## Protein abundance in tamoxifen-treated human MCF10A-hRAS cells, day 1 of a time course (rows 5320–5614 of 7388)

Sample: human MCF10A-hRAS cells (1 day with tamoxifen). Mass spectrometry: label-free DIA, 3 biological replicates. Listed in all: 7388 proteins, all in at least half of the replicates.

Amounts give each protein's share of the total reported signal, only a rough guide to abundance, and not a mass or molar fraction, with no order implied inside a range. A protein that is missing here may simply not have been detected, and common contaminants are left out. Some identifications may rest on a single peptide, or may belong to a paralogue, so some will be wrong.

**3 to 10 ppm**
Aftiphilin (AFTPH); Annexin A9 (ANXA9); Arginase-1 (ARG1); Arylsulfatase A (ARSA); Protein C10 (C12orf57); Anaphase-promoting complex subunit CDC26 (CDC26); Cdc42 effector protein 5 (CDC42EP5); Cyclic GMP-AMP synthase (CGAS); DDB1- and CUL4-associated factor 5 (DCAF5); Protein kintoun (DNAAF2); Probable RNA-binding protein EIF1AD (EIF1AD); DNA excision repair protein ERCC-6 (ERCC6); ADP-ribosylation factor-binding protein GGA2 (GGA2); Protein GPR107 (GPR107); Histone deacetylase 3 (HDAC3); Ubiquitin-like protein ISG15 (ISG15); NEDD4 family-interacting protein 1 (NDFIP1); Protein-arginine deiminase type-3 (PADI3); Poly(ADP-ribose) glycohydrolase (PARG); Type 1 phosphatidylinositol 4,5-bisphosphate 4-phosphatase (PIP4P1); Membrane-associated tyrosine- and threonine-specific cdc2-inhibitory kinase (PKMYT1); AP-4 complex accessory subunit RUSC1 (RUSC1); Sideroflexin-2 (SFXN2).
Ubiquitin-conjugating enzyme E2 T (UBE2T); Regulator of nonsense transcripts 3B (UPF3B).

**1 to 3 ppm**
Lactosylceramide 4-alpha-galactosyltransferase (A4GALT); ATP-binding cassette sub-family C member 10 (ABCC10); Lysophosphatidic acid phosphatase type 6 (ACP6); Actin-related protein 6 (ACTR6); Acylphosphatase-2 (ACYP2); Beta-adducin (ADD2); 2-aminoethanethiol dioxygenase (ADO); Aryl hydrocarbon receptor (AHR); LIM domain-containing protein ajuba (AJUBA); 5-aminolevulinate synthase, non-specific, mitochondrial (ALAS1); Aldehyde dehydrogenase, mitochondrial (ALDH2); Alpha-ketoglutarate-dependent dioxygenase alkB homolog 4 (ALKBH4); Probable RNA/DNA demethylase ALKBH6 (ALKBH6); Anillin (ANLN); Apolipoprotein E (APOE); Aprataxin (APTX).
Amphiregulin (AREG); ADP-ribosylation factor 1 (ARF1); Rho guanine nucleotide exchange factor 12 (ARHGEF12); AT-rich interactive domain-containing protein 1B (ARID1B); ADP-ribosylation factor-like protein 2-binding protein (ARL2BP); Histone chaperone ASF1B (ASF1B); Polyamine-transporting ATPase 13A3 (ATP13A3); Small ribosomal subunit protein mS38 (AURKAIP1); N-acetyllactosaminide beta-1,3-N-acetylglucosaminyltransferase 2 (B3GNT2); Bromodomain adjacent to zinc finger domain protein 2A (BAZ2A); Basal cell adhesion molecule (BCAM); BCAS3 microtubule associated cell migration factor (BCAS3); B-cell CLL/lymphoma 7 protein family member A (BCL7A); Beclin-1 (BECN1); Bridging integrator 3 (BIN3); Biogenesis of lysosome-related organelles complex 1 subunit 1 (BLOC1S1).
Biogenesis of lysosome-related organelles complex 1 subunit 5 (BLOC1S5); Bridge-like lipid transfer protein family member 2 (BLTP2); BolA-like protein 3 (BOLA3); Bromodomain-containing protein 7 (BRD7); Uncharacterized protein C3orf38 (C3orf38); UPF0669 protein C6orf120 (C6orf120); Carbonic anhydrase 5B, mitochondrial (CA5B); Calbindin (CALB1); Calcium/calmodulin-dependent protein kinase II inhibitor 1 (CAMK2N1/CAMK2N2); Caskin-2 (CASKIN2); E3 ubiquitin-protein ligase CBL-C (CBLC); E3 ubiquitin-protein ligase Hakai (CBLL1); Coiled-coil domain-containing protein 127 (CCDC127); Cyclin-H (CCNH); Cyclin-dependent kinase 2-associated protein 1 (CDK2AP1); Cyclin-dependent kinase 8 (CDK8).
Calcium and integrin-binding protein 1 (CIB1); Cyclin-dependent kinases regulatory subunit 1 (CKS1B); Protein CLN8 (CLN8); Cap-specific mRNA (nucleoside-2'-O-)-methyltransferase 2 (CMTR2); CCR4-NOT transcription complex subunit 6-like (CNOT6L/CNOT6); Heme A synthase COX15 (COX15); Casein kinase I isoform gamma-3 (CSNK1G3); Transcriptional repressor CTCF (CTCF); Coxsackievirus and adenovirus receptor (CXADR); Cytochrome b-245 chaperone 1 (CYBC1); DNA damage-binding protein 2 (DDB2); Diacylglycerol kinase zeta (DGKZ); Divergent protein kinase domain 2A (DIPK2A); DnaJ homolog subfamily B member 14 (DNAJB14); Dedicator of cytokinesis protein 8 (DOCK8); Dymeclin (DYM).
EEIG family member 2 (EEIG2); Very long chain fatty acid elongase 7 (ELOVL7); Elongator complex protein 5 (ELP5); Splicing factor ESS-2 homolog (ESS2); Protein FAM107B (FAM107B); Protein FAM133B (FAM133B); Protein FAM210A (FAM210A); Protein FAM234A (FAM234A); Protein FAM3A (FAM3A); F-box/LRR-repeat protein 16 (FBXL16); F-box only protein 31 (FBXO31); rRNA-processing protein FCF1 homolog (FCF1); FHF complex subunit HOOK-interacting protein 2B (FHIP2B); Bis(5'-adenosyl)-triphosphatase (FHIT); Acidic fibroblast growth factor intracellular-binding protein (FIBP); Formin-binding protein 1 (FNBP1).
Fos-related antigen 2 (FOSL2); Forkhead box protein O3 (FOXO3); 40S small subunit processome assembly factor 1 (FSAF1); Tissue alpha-L-fucosidase (FUCA1); FYVE and coiled-coil domain-containing protein 1 (FYCO1); Glycerophosphodiester phosphodiesterase 1 (GDE1); ADP-ribosylation factor-binding protein GGA3 (GGA3); GPN-loop GTPase 3 (GPN3); Protein GPR108 (GPR108); Gasdermin-E (GSDME); Beta-glucuronidase (GUSB); HAUS augmin-like complex subunit 3 (HAUS3); Protein HIRA (HIRA); High mobility group nucleosome-binding domain-containing protein 5 (HMGN5); Heat shock 70 kDa protein 12A (HSPA12A); Islet cell autoantigen 1 (ICA1).
Interleukin-1 receptor accessory protein (IL1RAP); Inositol polyphosphate 5-phosphatase K (INPP5K); Importin-13 (IPO13); Integrin beta-8 (ITGB8); Inositol 1,4,5-trisphosphate-gated calcium channel ITPR2 (ITPR2); Influenza virus NS1A-binding protein (IVNS1ABP); KN motif and ankyrin repeat domain-containing protein 4 (KANK4); Kelch repeat and BTB domain-containing protein 4 (KBTBD4); E3 ubiquitin-protein ligase KCMF1 (KCMF1); Voltage-gated potassium channel subunit beta-2 (KCNAB2); BTB/POZ domain-containing protein KCTD1 (KCTD1); Putative monooxygenase p33MONOX (KIAA1191); Histone-lysine N-methyltransferase 2A (KMT2A); LINE-1 retrotransposable element ORF1 protein (L1RE1); Trans-3-hydroxy-L-proline dehydratase (L3HYPDH); EKC/KEOPS complex subunit LAGE3 (LAGE3).
Galectin-related protein (LGALSL); LIM domain-containing protein 1 (LIMD1); LIM and cysteine-rich domains protein 1 (LMCD1); Volume-regulated anion channel subunit LRRC8D (LRRC8D); U6 snRNA-associated Sm-like protein LSm7 (LSM7); LysM and putative peptidoglycan-binding domain-containing protein 2 (LYSMD2); Target of rapamycin complex 2 subunit MAPKAP1 (MAPKAP1); Microtubule-associated protein RP/EB family member 3 (MAPRE3); Meiosis regulator and mRNA stability factor 1 (MARF1); Methyl-CpG-binding domain protein 1 (MBD1); Cell surface glycoprotein MUC18 (MCAM); Mitochondrial calcium uniporter regulator 1 (MCUR1); Mediator of RNA polymerase II transcription subunit 11 (MED11); Mediator of RNA polymerase II transcription subunit 22 (MED22); Mediator of RNA polymerase II transcription subunit 6 (MED6); Myocyte-specific enhancer factor 2D (MEF2D).
Mesoderm-specific transcript homolog protein (MEST); N(6)-adenosine-methyltransferase non-catalytic subunit METTL14 (METTL14); tRNA N(3)-cytidine methyltransferase METTL2A (METTL2A); MICAL-like protein 2 (MICALL2); DNA mismatch repair protein Mlh3 (MLH3); Target of rapamycin complex subunit LST8 (MLST8); MORC family CW-type zinc finger protein 3 (MORC3); Mpv17-like protein 2 (MPV17L2); Myelin protein zero-like protein 2 (MPZL2); MRG/MORF4L-binding protein (MRGBP); rRNA methyltransferase 1, mitochondrial (MRM1); Large ribosomal subunit protein mL51 (MRPL51); Small ribosomal subunit protein uS12m (MRPS12); Mitochondrial fission process protein 1 (MTFP1); Mitochondrial ribosome-associated GTPase 2 (MTG2); Translation initiation factor IF-3, mitochondrial (MTIF3).
Mitochondrial transcription rescue factor 1 (MTRES1); Myosin-7 (MYH7); Unconventional myosin-XIX (MYO19); N-alpha-acetyltransferase 80 (NAA80); Cytoplasmic protein NCK2 (NCK2); NADH dehydrogenase [ubiquinone] 1 alpha subcomplex subunit 1 (NDUFA1); NADH dehydrogenase (ubiquinone) complex I, assembly factor 6 (NDUFAF6); Endonuclease 8-like 2 (NEIL2); Nuclear transcription factor Y subunit beta (NFYB); Non-structural maintenance of chromosomes element 1 homolog (NSMCE1); Nucleoporin NUP42 (NUP42); ADP-ribose glycohydrolase OARD1 (OARD1); Pannexin-1 (PANX1); Protein PET100 homolog, mitochondrial (PET100); Peroxisomal membrane protein PEX16 (PEX16); Peroxisomal ATPase PEX6 (PEX6).
PiggyBac transposable element-derived protein 4 (PGBD4); PHD and RING finger domain-containing protein 1 (PHRF1); E3 SUMO-protein ligase PIAS4 (PIAS4); Phosphatidylinositol 4,5-bisphosphate 3-kinase catalytic subunit beta isoform (PIK3CB); Phospholipase B-like 1 (PLBD1); Plectin (PLEC); Perilipin-4 (PLIN4); Pogo transposable element with KRAB domain (POGK); DNA polymerase alpha subunit B (POLA2); DNA polymerase delta subunit 3 (POLD3); Protein O-linked-mannose beta-1,2-N-acetylglucosaminyltransferase 1 (POMGNT1); Phosphopantothenoylcysteine decarboxylase (PPCDC); Serine/threonine-protein phosphatase 2B catalytic subunit gamma isoform (PPP3CC); Protein arginine N-methyltransferase 9 (PRMT9); Pre-mRNA-splicing factor 18 (PRPF18); Phosphatidylserine synthase 2 (PTDSS2).
Ras-related protein Rab-6D (RAB6D); Ras-related protein Rap-2a (RAP2A); Ribokinase (RBKS); RNA-binding protein 45 (RBM45); Rho-related GTP-binding protein RhoC (RHOC); Antiviral innate immune response receptor RIG-I (RIGI); E3 ubiquitin-protein transferase RMND5A (RMND5A); 2-5A-dependent ribonuclease (RNASEL); E3 ubiquitin-protein ligase RNF31 (RNF31); Ribosomal protein S6 kinase beta-2 (RPS6KB2); Ras-responsive element-binding protein 1 (RREB1); Ribosomal RNA processing protein 36 homolog (RRP36); Runt-related transcription factor 1 (RUNX1); Epithelial sodium channel subunit alpha (SCNN1A); Succinate dehydrogenase assembly factor 2, mitochondrial (SDHAF2); Vesicle-trafficking protein SEC22a (SEC22A).
Glia-derived nexin (SERPINE2); Plasma protease C1 inhibitor (SERPING1); Small glutamine-rich tetratricopeptide repeat-containing protein beta (SGTB); SH3 domain-binding protein 1 (SH3BP1); SH3 domain-containing protein 19 (SH3D19); NAD-dependent protein deacetylase sirtuin-3, mitochondrial (SIRT3); Organic cation/carnitine transporter 2 (SLC22A5); ADP/ATP translocase 4 (SLC25A31); Long-chain fatty acid transport protein 3 (SLC27A3); Proton-coupled zinc antiporter SLC30A9, mitochondrial (SLC30A9); Solute carrier family 35 member F2 (SLC35F2); SLIT and NTRK-like protein 6 (SLITRK6); Mothers against decapentaplegic homolog 4 (SMAD4); SWI/SNF-related matrix-associated actin-dependent regulator of chromatin subfamily A member 2 (SMARCA2); Nonsense-mediated mRNA decay factor SMG5 (SMG5); Smad nuclear-interacting protein 1 (SNIP1).
Spermatogenesis-associated protein 20 (SPATA20); Kinetochore protein Spc24 (SPC24); Msx2-interacting protein (SPEN); Protein SSXT (SS18); Syntaxin-3 (STX3); Extracellular sulfatase Sulf-2 (SULF2); TBC1 domain family member 22B (TBC1D22B); Tyrosyl-DNA phosphodiesterase 1 (TDP1); Tudor domain-containing protein 7 (TDRD7); Terminal nucleotidyltransferase 4B (TENT4B); Telomeric repeat-binding factor 2 (TERF2); TLE family member 5 (TLE5); Transmembrane 7 superfamily member 3 (TM7SF3); Protein TMED8 (TMED8); Transmembrane protein 179B (TMEM179B); Transmembrane protein 223 (TMEM223).
Transmembrane protein 230 (TMEM230); Transmembrane protein 256 (TMEM256); Transmembrane protein 59 (TMEM59); Transmembrane and ubiquitin-like domain-containing protein 1 (TMUB1); Mitochondrial tRNA-specific 2-thiouridylase 1 (TRMU); tRNA-splicing endonuclease subunit Sen15 (TSEN15); Tetraspanin-15 (TSPAN15); Testis-specific Y-encoded-like protein 5 (TSPYL5); Tetratricopeptide repeat protein 9A (TTC9); Terminal uridylyltransferase 7 (TUT7); Thioredoxin-like protein 4A (TXNL4A); Thioredoxin-like protein 4B (TXNL4B); Non-receptor tyrosine-protein kinase TYK2 (TYK2); Peroxisomal leader peptide-processing protease (TYSND1); Ubiquitin-conjugating enzyme E2 D3 (UBE2D3); NEDD8-conjugating enzyme UBE2F (UBE2F).
Ubiquitin-like protein 3 (UBL3); UDP-glucose:glycoprotein glucosyltransferase 2 (UGGT2); UDP-glucuronosyltransferase 2B15 (UGT2B15); Ubiquinol-cytochrome c reductase complex assembly factor 6 (UQCC6); Vezatin (VEZT); Transcription cofactor vestigial-like protein 4 (VGLL4); Vitamin-K-epoxide reductase (warfarin-sensitive) (VKORC1L1); Vacuolar protein sorting-associated protein 37C (VPS37C); V-type immunoglobulin domain-containing suppressor of T-cell activation (VSIR); WD repeat and FYVE domain-containing protein 2 (WDFY2); WD repeat-containing protein 47 (WDR47); WD repeat-containing protein 48 (WDR48); WD repeat-containing protein 54 (WDR54); Telomerase Cajal body protein 1 (WRAP53); Xyloside xylosyltransferase 1 (XXYLT1); Xylulose kinase (XYLB).
Splicing factor YJU2 (YJU2); Protein archease (ZBTB8OS); Zinc finger CCCH domain-containing protein 8 (ZC3H8); Zinc finger CCHC-type and RNA-binding motif-containing protein 1 (ZCRB1); Zinc finger protein with KRAB and SCAN domains 1 (ZKSCAN1); Zinc finger MIZ domain-containing protein 1 (ZMIZ1); Zinc finger MYM-type protein 4 (ZMYM4); Zinc finger MYND domain-containing protein 11 (ZMYND11); Zinc finger protein 217 (ZNF217); Zinc finger protein 318 (ZNF318); Zinc finger protein 384 (ZNF384); Zinc finger protein 512B (ZNF512B); Zinc finger protein 687 (ZNF687); Zinc finger protein 787 (ZNF787).